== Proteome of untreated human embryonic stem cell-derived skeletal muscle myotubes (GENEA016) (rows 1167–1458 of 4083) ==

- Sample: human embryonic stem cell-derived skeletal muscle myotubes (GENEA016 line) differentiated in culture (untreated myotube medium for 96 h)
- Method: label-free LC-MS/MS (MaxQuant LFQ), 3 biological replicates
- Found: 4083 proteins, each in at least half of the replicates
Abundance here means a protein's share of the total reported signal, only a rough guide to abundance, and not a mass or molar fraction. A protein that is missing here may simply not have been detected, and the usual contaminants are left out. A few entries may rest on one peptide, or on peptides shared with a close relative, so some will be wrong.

gene	accession	abundance (ppm)	seen_in
PITHD1	Q9GZP4	110	3/3
AEBP1/CPXM2	Q8IUX7	110	3/3
EEF1A2	Q05639	110	3/3
CAVIN3	Q969G5	110	3/3
NIPSNAP3A/NIPSNAP3B	Q9UFN0	110	3/3
EMD	P50402	110	3/3
LAMTOR3	Q9UHA4	110	3/3
KLHL31	Q9H511	110	3/3
MYPN	Q86TC9	110	3/3
HCFC1/HCFC2	P51610	110	3/3
PIGS	Q96S52	110	3/3
COX6A1	P12074	110	3/3
PIGT	Q969N2	110	3/3
HGS	O14964	110	3/3
SRRM2	Q9UQ35	110	3/3
VAC14	Q08AM6	110	3/3
PTGES2	Q9H7Z7	110	3/3
PFDN6	O15212	110	3/3
PACS1	Q6VY07	110	3/3
NDUFB1	O75438	110	3/3
SSB	P05455	110	3/3
SF3A2	Q15428	110	3/3
VPS26A	O75436	110	3/3
NT5C2	P49902	110	3/3
PDCD6	O75340	110	3/3
NTMT1	Q9BV86	110	3/3
DDX42	Q86XP3	110	3/3
DIABLO	Q9NR28	110	3/3
ABHD14B	Q96IU4	110	3/3
P3H3	Q8IVL6	110	3/3
FAM98A	Q8NCA5	110	3/3
AGK	Q53H12	110	3/3
LPP	Q93052	110	3/3
SBDS	Q9Y3A5	110	3/3
GTF2I	P78347	110	3/3
MT-ATP8	P03928	110	3/3
UTRN	P46939	110	3/3
TOLLIP	Q9H0E2	110	3/3
EIF2A	Q9BY44	110	3/3
MCU	Q8NE86	110	3/3
OPA1	O60313	110	3/3
C11orf54	Q9H0W9	110	3/3
ARHGDIA	P52565	110	3/3
EPDR1	Q9UM22	110	3/3
HSPH1	Q92598	110	3/3
ABCF2	Q9UG63	110	3/3
AFG3L2	Q9Y4W6	100	3/3
CDC5L	Q99459	100	3/3
SF3A3	Q12874	100	3/3
SH3PXD2B	A1X283	100	3/3
CFL2	Q9Y281	100	3/3
RAP2C	Q9Y3L5	100	3/3
GPX8	Q8TED1	100	3/3
BCAP31	P51572	100	3/3
GGH	Q92820	100	3/3
STK26/STK25	Q9P289	100	3/3
FLOT1	O75955	100	3/3
TRA2B	P62995	100	3/3
NCLN	Q969V3	100	3/3
TRAP1	Q12931	100	3/3
TOR1AIP1	Q5JTV8	100	3/3
SPAG9/MAPK8IP3	O60271	100	3/3
PNPT1	Q8TCS8	100	3/3
CTTN	Q14247	100	3/3
PFDN5	Q99471	100	3/3
UBE2L3/UBE2L5	P68036	100	3/3
CASP3	P42574	100	3/3
CYP1B1	Q16678	100	3/3
RNF213	Q63HN8	100	3/3
MANBA	O00462	100	3/3
SLC7A5/SLC7A7/SLC7A6	Q01650	100	3/3
GMFB/GMFG	P60983	100	3/3
RNASET2	O00584	100	3/3
NUP155	O75694	100	3/3
COPS3	Q9UNS2	100	3/3
CAB39/CAB39L	Q9Y376	100	3/3
MPST	P25325	100	3/3
CELF2	O95319	100	3/3
GNL1	P36915	100	3/3
NIPSNAP1	Q9BPW8	100	3/3
TMEM214	Q6NUQ4	100	3/3
DDX19A/DDX19B/DDX25	Q9NUU7	100	3/3
NFKB1	P19838	100	3/3
TSFM	P43897	100	3/3
UROD	P06132	100	3/3
ATP6V1H	Q9UI12	100	3/3
MTHFD1L	Q6UB35	100	3/3
ETHE1	O95571	100	3/3
PURB/PURG	Q96QR8	100	3/3
EIF3D	O15371	100	3/3
SKIC8	Q9GZS3	100	3/3
SUPT6H	Q7KZ85	100	3/3
MTR	Q99707	100	3/3
MCM7	P33993	99	3/3
PXN	P49023	99	3/3
SRRT	Q9BXP5	99	3/3
ERGIC3	Q9Y282	98	3/3
NDUFA12	Q9UI09	98	3/3
RCC1	P18754	98	3/3
CPVL	Q9H3G5	98	3/3
MMS19	Q96T76	98	3/3
HNRNPUL1	Q9BUJ2	98	3/3
APOE	P02649	97	3/3
LYPLA1	O75608	97	3/3
ECI2	O75521	97	3/3
ARMCX3	Q9UH62	97	3/3
SACM1L	Q9NTJ5	97	3/3
ALDOC	P09972	97	3/3
PRPSAP2	O60256	97	3/3
DPP7	Q9UHL4	97	3/3
APEX1	P27695	97	3/3
CARM1	Q86X55	97	3/3
APEH	P13798	97	3/3
SLIRP	Q9GZT3	97	3/3
GIPC1	O14908	97	3/3
BRIX1	Q8TDN6	96	3/3
CSTF1	Q05048	96	3/3
VPS33A	Q96AX1	96	3/3
PLIN2	Q99541	96	3/3
EML4	Q9HC35	96	3/3
DDX21	Q9NR30	96	3/3
MEST	Q5EB52	96	3/3
IGF2BP2	Q9Y6M1	95	3/3
ZC3HAV1/PARP12	Q7Z2W4	95	3/3
FAM162A	Q96A26	95	3/3
MRPS2	Q9Y399	95	3/3
GABARAPL2	P60520	95	3/3
NAT10	Q9H0A0	95	3/3
TAPBP	O15533	95	3/3
MGST1	P10620	95	3/3
MRPL47	Q9HD33	95	3/3
GALNS	P34059	94	3/3
MAVS	Q7Z434	94	3/3
ANKFY1	Q9P2R3	94	3/3
RTCA	O00442	94	3/3
HPCAL1/HPCA	P37235	94	3/3
OGT	O15294	94	3/3
ABHD12	Q8N2K0	94	3/3
TMOD1/TMOD4	P28289	94	3/3
EIF4A2	Q14240	94	3/3
PPP2R5D	Q14738	93	3/3
NDUFB9	Q9Y6M9	93	3/3
BCAT2	O15382	93	3/3
GATM	P50440	93	3/3
PSIP1	O75475	93	3/3
PREPL	Q4J6C6	93	3/3
MAN2A1	Q16706	93	3/3
SCARB2	Q14108	93	3/3
CDH15	P55291	93	3/3
GFM1	Q96RP9	93	3/3
LMF2	Q9BU23	93	3/3
MYO1E	Q12965	93	3/3
TMX1	Q9H3N1	93	3/3
BGN	P21810	92	3/3
SNTB1	Q13884	92	3/3
ASNS	P08243	92	3/3
PRPS2	P11908	92	3/3
SMARCA5	O60264	92	3/3
LSS	P48449	92	3/3
SNRPF	P62306	92	3/3
ATAD1	Q8NBU5	92	3/3
HLA-B	P01889	92	3/3
CLPTM1	O96005	92	3/3
DDX46	Q7L014	91	3/3
TM9SF3	Q9HD45	91	3/3
FDPS	P14324	91	3/3
MCTS1	Q9ULC4	91	3/3
CACNA2D1	P54289	91	3/3
SACS	Q9NZJ4	91	3/3
ABHD10	Q9NUJ1	91	3/3
DCLK1/DCX	O15075	91	3/3
RBM12	Q9NTZ6	91	3/3
CISD1	Q9NZ45	91	3/3
KARS1	Q15046	91	3/3
DHCR24	Q15392	91	3/3
MRPL11	Q9Y3B7	91	3/3
NUP160	Q12769	91	3/3
MCM2	P49736	90	3/3
EXOC2	Q96KP1	90	3/3
TBCE	Q15813	90	3/3
NDUFS3	O75489	90	3/3
GNAS/GNAL	Q5JWF2	90	3/3
RECQL	P46063	90	3/3
PPID	Q08752	90	3/3
RPL36AL/RPL36A	Q969Q0	90	3/3
ICAM1	P05362	90	3/3
PLXNB2	O15031	90	3/3
TAF2	Q6P1X5	90	3/3
THOP1	P52888	89	3/3
MTPN	P58546	89	3/3
HMGA1	P17096	89	3/3
PEG10	Q86TG7	89	3/3
SH3GLB2	Q9NR46	89	3/3
ETFA	P13804	89	3/3
RRBP1	Q9P2E9	89	3/3
MMGT1	Q8N4V1	89	3/3
DDX6	P26196	88	3/3
SULF2	Q8IWU5	88	3/3
NSUN2	Q08J23	88	3/3
NAGLU	P54802	88	3/3
USP10	Q14694	88	3/3
MCCC2	Q9HCC0	88	3/3
HTT	P42858	88	3/3
SUCLA2	Q9P2R7	88	3/3
HNRNPH1	P31943	87	3/3
GALNT7	Q86SF2	87	3/3
UBE2K	P61086	87	3/3
YBX1	P67809	87	3/3
NSDHL	Q15738	87	3/3
COASY	Q13057	87	3/3
IDE	P14735	87	3/3
MRPL39	Q9NYK5	87	3/3
SF3B5	Q9BWJ5	87	3/3
TIGAR	Q9NQ88	87	3/3
VPS25	Q9BRG1	87	3/3
INPP5K	Q9BT40	86	3/3
IKBIP	Q70UQ0	86	3/3
GAMT	Q14353	86	3/3
RPL30	P62888	86	3/3
PTPA	Q15257	86	3/3
NID1	P14543	86	3/3
SLC25A10	Q9UBX3	86	3/3
PRXL2A	Q9BRX8	85	3/3
SNX9	Q9Y5X1	85	3/3
HM13	Q8TCT9	85	3/3
MICAL1	Q8TDZ2	85	3/3
RAB18	Q9NP72	85	3/3
CUL1	Q13616	85	3/3
SNX2	O60749	85	3/3
GEMIN5	Q8TEQ6	85	3/3
PRPF19	Q9UMS4	85	3/3
UBE2Z	Q9H832	84	3/3
PGM2	Q96G03	84	3/3
SNX18	Q96RF0	84	3/3
ANKRD1	Q15327	84	3/3
ARMT1	Q9H993	84	3/3
FUCA2	Q9BTY2	84	3/3
TBCA	O75347	84	3/3
EIF2S2	P20042	84	3/3
SEC24A	O95486	83	3/3
PTGR1	Q14914	83	3/3
CLPX	O76031	83	3/3
RDH11	Q8TC12	83	3/3
TUBA1C	Q9BQE3	83	3/3
CPT1A	P50416	83	3/3
ITGA4	P13612	83	3/3
TBL2	Q9Y4P3	83	3/3
SMPD1	P17405	82	3/3
KHDRBS1/KHDRBS2	Q07666	82	3/3
MRPS25	P82663	82	3/3
TEX10	Q9NXF1	82	3/3
RRAGC/RRAGD	Q9HB90	82	3/3
MANF	P55145	82	3/3
NUDT9	Q9BW91	81	3/3
DHX30	Q7L2E3	81	3/3
TMEM11	P17152	81	3/3
SNX6/SNX32	Q9UNH7	81	3/3
TMX4	Q9H1E5	81	3/3
HACD3	Q9P035	81	3/3
ITGB6	P18564	81	2/3
INPPL1/INPP5D	O15357	81	3/3
TMX3	Q96JJ7	81	3/3
RNH1	P13489	81	3/3
HEATR1	Q9H583	81	3/3
STAT2	P52630	80	3/3
NCBP1	Q09161	80	3/3
PLA2G15	Q8NCC3	80	3/3
CPQ	Q9Y646	80	3/3
YKT6	O15498	80	3/3
EXOC4	Q96A65	80	3/3
MRPL15	Q9P015	80	3/3
PTPN1	P18031	80	3/3
HMGCS1/HMGCS2	Q01581	79	3/3
EIF3H	O15372	79	3/3
GNPDA1	P46926	79	3/3
SNRNP40	Q96DI7	79	3/3
SGSH	P51688	79	3/3
NAA10/NAA11	P41227	79	3/3
DNASE2	O00115	78	3/3
STAT6	P42226	78	3/3
CAPG	P40121	78	3/3
AGPS	O00116	78	3/3
RBMX/RBMXL1/RBMXL2/…	P38159	77	3/3
SNRPA	P09012	77	3/3
MAN1B1	Q9UKM7	77	3/3
COX7A2	P14406	77	3/3
BID	P55957	77	3/3
RAB32	Q13637	77	3/3
RRP12	Q5JTH9	77	3/3
TPBG	Q13641	77	3/3
SIRT2	Q8IXJ6	77	3/3
ME2	P23368	77	3/3